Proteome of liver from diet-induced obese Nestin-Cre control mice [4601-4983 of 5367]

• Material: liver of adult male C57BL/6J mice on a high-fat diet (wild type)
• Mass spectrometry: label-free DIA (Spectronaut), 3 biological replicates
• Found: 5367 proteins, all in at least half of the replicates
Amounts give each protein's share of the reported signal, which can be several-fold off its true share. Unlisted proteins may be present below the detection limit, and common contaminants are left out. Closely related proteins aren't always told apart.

• Dst: 3.8 ppm
• B4galt7: 3.8 ppm
• Znf326: 3.8 ppm
• Kera: 3.8 ppm
• Mtrex: 3.8 ppm
• Dnm2: 3.8 ppm
• Adissp: 3.8 ppm
• Elp5: 3.8 ppm
• Add2: 3.8 ppm
• Pik3ca: 3.8 ppm
• Asap2: 3.8 ppm
• Igfals: 3.8 ppm
• Pcdh9: 3.8 ppm, detected in 2 of 3
• Ep400: 3.8 ppm
• Slc23a2: 3.8 ppm
• Fmnl2: 3.8 ppm
• Pdlim4: 3.8 ppm
• Nrbp1: 3.8 ppm
• Nme7: 3.8 ppm, detected in 2 of 3
• Enoph1: 3.8 ppm
• Sun2: 3.8 ppm
• Pes1: 3.8 ppm
• Dock1: 3.8 ppm
• Slc30a9: 3.7 ppm
• Nhp2: 3.7 ppm
• Nr3c1: 3.7 ppm
• Trim9: 3.7 ppm, detected in 2 of 3
• Crebbp: 3.7 ppm
• Cog6: 3.7 ppm
• Trappc13: 3.7 ppm
• Ralbp1: 3.7 ppm
• Tsg101: 3.7 ppm
• Lipe: 3.7 ppm
• Timp2: 3.7 ppm
• Ramac: 3.7 ppm, detected in 2 of 3
• Cnnm3: 3.7 ppm
• Magi3: 3.7 ppm
• Tp53bp1: 3.7 ppm, detected in 2 of 3
• Rnf126: 3.7 ppm
• Prox1: 3.7 ppm
• Wdr12: 3.7 ppm
• Aoc3: 3.7 ppm
• Reps2: 3.6 ppm
• H2-T23: 3.6 ppm
• MGI:1924672: 3.6 ppm
• Hopx: 3.6 ppm
• Htatsf1: 3.6 ppm
• Nsun2: 3.6 ppm
• Zhx3: 3.6 ppm
• Samd4b: 3.6 ppm
• Ppp4r2: 3.6 ppm
• Itpk1: 3.6 ppm, detected in 2 of 3
• Arhgef6: 3.6 ppm, detected in 2 of 3
• Ankzf1: 3.6 ppm
• Tsc1: 3.6 ppm
• Rtf1: 3.6 ppm
• Slc16a2: 3.6 ppm
• Abcb1a: 3.6 ppm
• Parn: 3.6 ppm
• Tmtc3: 3.6 ppm
• Sdf4: 3.6 ppm
• Homer1: 3.6 ppm
• Gipc1: 3.6 ppm
• Pi4k2a: 3.6 ppm
• Arfip2: 3.6 ppm, detected in 2 of 3
• Ap4m1: 3.6 ppm
• Pik3c3: 3.6 ppm
• Ace: 3.6 ppm
• Yeats4: 3.6 ppm
• Arhgef18: 3.5 ppm
• Appl2: 3.5 ppm
• Dennd6a: 3.5 ppm
• Sh3gl2: 3.5 ppm
• Bltp3b: 3.5 ppm
• Osbp2: 3.5 ppm
• Nectin1: 3.5 ppm
• Ptprn2: 3.5 ppm
• Tor3a: 3.5 ppm
• Anapc5: 3.5 ppm
• Src: 3.5 ppm
• Limch1: 3.5 ppm
• Vti1b: 3.5 ppm
• Lrsam1: 3.5 ppm
• Msh6: 3.5 ppm
• Trappc10: 3.5 ppm
• Ccdc6: 3.5 ppm
• Ccdc97: 3.5 ppm
• Ttl: 3.5 ppm
• Abl2: 3.5 ppm
• Cd93: 3.5 ppm
• Slc35f6: 3.4 ppm
• Arhgap42: 3.4 ppm
• Rnase4: 3.4 ppm
• Hsbp1: 3.4 ppm
• Srbd1: 3.4 ppm
• Pde4a: 3.4 ppm
• Marcksl1: 3.4 ppm
• Zfp638: 3.4 ppm
• Ythdf2: 3.4 ppm
• Dcaf6: 3.4 ppm
• Bmpr2: 3.4 ppm
• Card19: 3.4 ppm
• Rab24: 3.4 ppm
• Inpp5d: 3.4 ppm
• Il16: 3.4 ppm
• Ocrl: 3.4 ppm
• Casp9: 3.4 ppm
• Sparc: 3.4 ppm
• Cyp46a1: 3.4 ppm
• Exoc3: 3.3 ppm
• Map4k2: 3.3 ppm
• Usp32: 3.3 ppm
• Nipbl: 3.3 ppm
• Pds5a: 3.3 ppm
• Raf1: 3.3 ppm
• Cd34: 3.3 ppm
• Snrk: 3.3 ppm
• Ccdc91: 3.3 ppm, detected in 2 of 3
• Pbdc1: 3.3 ppm
• Gsk3b: 3.3 ppm
• Slc25a24: 3.3 ppm
• Hnrnph3: 3.3 ppm
• Usf1/Usf2: 3.3 ppm
• Hycc2: 3.3 ppm
• Armc8: 3.3 ppm
• Slc9a6: 3.3 ppm
• Serpina11: 3.3 ppm
• Dapk1: 3.3 ppm
• Rabgap1l: 3.3 ppm
• Vezf1: 3.3 ppm
• Arl2: 3.3 ppm
• Dhx57: 3.3 ppm, detected in 2 of 3
• Prkcd: 3.3 ppm
• Siglec1: 3.2 ppm
• Fam8a1: 3.2 ppm
• Mapk14: 3.2 ppm
• Crocc: 3.2 ppm, detected in 2 of 3
• Fgd4: 3.2 ppm
• Golga4: 3.2 ppm
• Mta3: 3.2 ppm, detected in 2 of 3
• Pex5l: 3.2 ppm
• Prune1: 3.2 ppm
• Ankrd17: 3.2 ppm
• Clasp2: 3.2 ppm
• Gucy1a1: 3.2 ppm
• Nrp1: 3.2 ppm
• Emc9: 3.2 ppm, detected in 2 of 3
• Fbxo4: 3.2 ppm
• Sike1: 3.2 ppm
• Lsm14b: 3.2 ppm
• Ttc13: 3.2 ppm
• Eif4g3: 3.2 ppm
• Sema4a: 3.1 ppm
• Scyl3: 3.1 ppm
• Hgfac: 3.1 ppm
• Cnst: 3.1 ppm, detected in 2 of 3
• H3-5/H3-3a: 3.1 ppm
• Entpd2: 3.1 ppm
• Unc45b: 3.1 ppm, detected in 2 of 3
• Nbea: 3.1 ppm
• Osbpl2: 3.1 ppm
• Gmds: 3.1 ppm
• Pde4dip: 3.1 ppm
• Dcun1d2: 3.1 ppm
• Aup1: 3.1 ppm
• Armcx3: 3.1 ppm, detected in 2 of 3
• Cuta: 3.1 ppm
• Zpr1: 3.1 ppm
• Heph: 3.1 ppm
• Nudcd3: 3.1 ppm
• Dtd1: 3.1 ppm
• Sap18: 3.1 ppm
• Nup35: 3.1 ppm
• Crtc1: 3.1 ppm, detected in 2 of 3
• Abi2: 3.1 ppm
• Gna12: 3 ppm
• Map4k3: 3 ppm
• Ankmy2: 3 ppm
• Acbd6: 3 ppm
• Lyst: 3 ppm
• Cep131: 3 ppm
• Lrrc57: 3 ppm
• App: 3 ppm
• Itprid2: 3 ppm
• Mtmr12: 3 ppm
• Adcy6: 3 ppm
• Ranbp6: 3 ppm
• Ints4: 3 ppm
• Wdr44: 3 ppm
• Rptor: 3 ppm
• Fry: 3 ppm
• Nup107: 3 ppm
• Chid1: 3 ppm
• Gba2: 3 ppm
• Usp34: 3 ppm
• Borcs7: 3 ppm
• Stk25: 3 ppm
• Tacc1: 3 ppm
• Fam91a1: 2.9 ppm
• Gripap1: 2.9 ppm
• Kat7: 2.9 ppm
• Mtmr6: 2.9 ppm
• Lrrc8a: 2.9 ppm
• Zfpm1: 2.9 ppm
• Sash1: 2.9 ppm
• Plin5: 2.9 ppm
• Dgki: 2.9 ppm, detected in 2 of 3
• Mtg1: 2.9 ppm
• Mical3: 2.9 ppm
• Nf1: 2.9 ppm
• Skt: 2.9 ppm
• Adap2: 2.9 ppm
• Pip5k1a: 2.9 ppm
• Psd2: 2.9 ppm, detected in 2 of 3
• Tspan31: 2.9 ppm
• Tdrp: 2.9 ppm
• Exog: 2.9 ppm
• Fnbp1l: 2.9 ppm
• Trim12c: 2.9 ppm
• Ankrd50: 2.8 ppm, detected in 2 of 3
• Arhgap6: 2.8 ppm
• Tom1l2: 2.8 ppm
• Wfs1: 2.8 ppm
• Nup153: 2.8 ppm
• Tbk1: 2.8 ppm, detected in 2 of 3
• Inpp4a: 2.8 ppm
• Ppip5k1: 2.8 ppm
• Spryd3: 2.8 ppm
• Sbf2: 2.8 ppm, detected in 2 of 3
• Golt1b: 2.8 ppm
• Upf3b: 2.8 ppm
• Serac1: 2.8 ppm, detected in 2 of 3
• Rnf25: 2.8 ppm
• Alpl: 2.8 ppm
• Dpysl3: 2.8 ppm
• Nudt15: 2.8 ppm, detected in 2 of 3
• Elp6: 2.8 ppm
• Slc6a6: 2.8 ppm
• Lama1: 2.8 ppm, detected in 2 of 3
• Stag1: 2.8 ppm
• Alkbh8: 2.8 ppm
• Ip6k1: 2.8 ppm
• Fkbp11: 2.8 ppm
• Itfg2: 2.7 ppm
• Slc47a1: 2.7 ppm
• Irf2bpl: 2.7 ppm
• Azi2: 2.7 ppm
• Cox17: 2.7 ppm
• Dock9: 2.7 ppm
• Snx13: 2.7 ppm
• Nup37: 2.7 ppm
• Slc9a1: 2.7 ppm
• Fntb: 2.7 ppm, detected in 2 of 3
• Mrpl19: 2.7 ppm, detected in 2 of 3
• Slc17a6: 2.7 ppm
• Camk1d: 2.7 ppm
• Tmem161a: 2.7 ppm
• Cdc42ep4: 2.7 ppm, detected in 2 of 3
• Lpcat1: 2.7 ppm
• Ighv5-4: 2.7 ppm, detected in 2 of 3
• Rrp7a: 2.7 ppm
• Wdr6: 2.7 ppm
• Exosc1: 2.7 ppm
• Tab1: 2.6 ppm
• Tenm2: 2.6 ppm, detected in 2 of 3
• Pdzd8: 2.6 ppm, detected in 2 of 3
• Wdr20: 2.6 ppm
• Cacna2d2: 2.6 ppm, detected in 2 of 3
• Rftn2: 2.6 ppm, detected in 2 of 3
• Mycbp2: 2.6 ppm
• Pea15: 2.6 ppm
• Zc3h4: 2.6 ppm
• Gcgr: 2.6 ppm
• Slc12a6: 2.6 ppm
• Tubgcp6: 2.6 ppm
• Ap3b2: 2.6 ppm, detected in 2 of 3
• Gcc2: 2.6 ppm
• Itpka: 2.6 ppm, detected in 2 of 3
• Ccdc127: 2.6 ppm
• Rab27b: 2.6 ppm
• Hltf: 2.6 ppm
• Dennd5a: 2.6 ppm
• Keap1: 2.6 ppm
• Gtpbp3: 2.6 ppm
• Sh3d19: 2.6 ppm
• Paxbp1: 2.6 ppm
• Cog4: 2.6 ppm
• Golga7: 2.6 ppm, detected in 2 of 3
• Qsox2: 2.5 ppm
• Dhrs13: 2.5 ppm
• Avl9: 2.5 ppm
• Vps8: 2.5 ppm
• Cstf3: 2.5 ppm
• Rnf214: 2.5 ppm
• Ndrg3: 2.5 ppm
• Tle5: 2.5 ppm
• Smpd3: 2.5 ppm
• Adar: 2.5 ppm
• Lrrc14: 2.5 ppm
• Ifit3: 2.5 ppm
• Smg8: 2.5 ppm
• Rab12: 2.5 ppm
• Rab8b: 2.5 ppm
• Mgmt: 2.5 ppm
• Slc4a7: 2.5 ppm
• Snrpb2: 2.5 ppm, detected in 2 of 3
• Cnot11: 2.4 ppm
• Zfyve27: 2.4 ppm
• Ddx60: 2.4 ppm
• Ppp1r14a: 2.4 ppm
• Edc3: 2.4 ppm
• Slc12a9: 2.4 ppm
• Clec16a: 2.4 ppm
• Nostrin: 2.4 ppm
• Stx12: 2.4 ppm
• F10: 2.4 ppm
• Ercc4: 2.4 ppm
• Ring1: 2.4 ppm
• Custos: 2.4 ppm, detected in 2 of 3
• Grin3a: 2.4 ppm, detected in 2 of 3
• Nsun6: 2.4 ppm
• Pip5k1c: 2.4 ppm
• Tmcc3: 2.4 ppm, detected in 2 of 3
• St7: 2.4 ppm
• Svil: 2.4 ppm
• Dido1: 2.4 ppm
• Son: 2.3 ppm
• Hspa2: 2.3 ppm, detected in 2 of 3
• Gmfb: 2.3 ppm
• Kdm2a: 2.3 ppm
• Trafd1: 2.3 ppm
• Rbck1: 2.3 ppm
• Ythdc2: 2.3 ppm
• Ankrd52: 2.3 ppm
• Dennd4b: 2.3 ppm
• Rnf13: 2.3 ppm
• Rapgef4: 2.3 ppm
• Nckap1l: 2.3 ppm
• Cnot10: 2.3 ppm
• Nup188: 2.3 ppm
• Ric8a: 2.3 ppm
• Etnk1: 2.3 ppm, detected in 2 of 3
• Rab33b: 2.3 ppm
• Mrtfb: 2.3 ppm
• Dbn1: 2.3 ppm
• Kif3a: 2.3 ppm
• Bcam: 2.3 ppm
• Gucy1a2: 2.3 ppm, detected in 2 of 3
• Stx7: 2.3 ppm
• Aak1: 2.3 ppm
• Serpina10: 2.3 ppm
• Rtn4rl2: 2.3 ppm
• Gvin1: 2.3 ppm
• Sos1: 2.2 ppm
• Usp25: 2.2 ppm
• Csnk1g1: 2.2 ppm, detected in 2 of 3
• Atg5: 2.2 ppm
• Pam: 2.2 ppm, detected in 2 of 3
• Myo9b: 2.2 ppm
• Pikfyve: 2.2 ppm
• Prex1: 2.2 ppm
• Tbc1d1: 2.2 ppm
• Hexim2: 2.2 ppm, detected in 2 of 3
• Aig1: 2.2 ppm
• Smg9: 2.2 ppm
• Enpp6: 2.2 ppm
• Dolpp1: 2.2 ppm
• Adrm1: 2.2 ppm
• Abhd17a: 2.2 ppm
• Atp6v1g2: 2.2 ppm, detected in 2 of 3
• Otud7b: 2.2 ppm
• Kif2a: 2.2 ppm
• Trim3: 2.2 ppm
• Dlg3: 2.2 ppm
• Bod1: 2.2 ppm
• Clns1a: 2.2 ppm, detected in 2 of 3
• Atp6ap1: 2.2 ppm
• Atg9a: 2.1 ppm
• Fiz1: 2.1 ppm
• Camsap2: 2.1 ppm
• Taok2: 2.1 ppm
• Slc27a1: 2.1 ppm
• Rbm7: 2.1 ppm